# Vitis vinifera VIT_02s0025g01000 – V-type proton ATPase subunit E

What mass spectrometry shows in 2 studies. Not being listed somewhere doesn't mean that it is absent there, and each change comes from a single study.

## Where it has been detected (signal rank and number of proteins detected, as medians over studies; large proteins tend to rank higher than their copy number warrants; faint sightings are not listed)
* leaf petiole (Vitis vinifera with Grapevine red blotch virus): rank 580 of 4000 (1 study)
* leaf petiole: rank 650 of 3900 (1 study)
* berry mesocarp: rank 900 of 1400 (1 study)
* leaf: rank 1600 of 2900 (1 study)
* leaf (Vitis vinifera with Grapevine red blotch virus): rank 2100 of 3000 (1 study)

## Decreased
* berry mesocarp of Niagara Rosada grapevine | veraison vs pre-veraison | quantified only in Pre-veraison (n=3)
* berry mesocarp of Niagara Rosada grapevine | post-veraison vs pre-veraison | quantified only in Pre-veraison (n=3)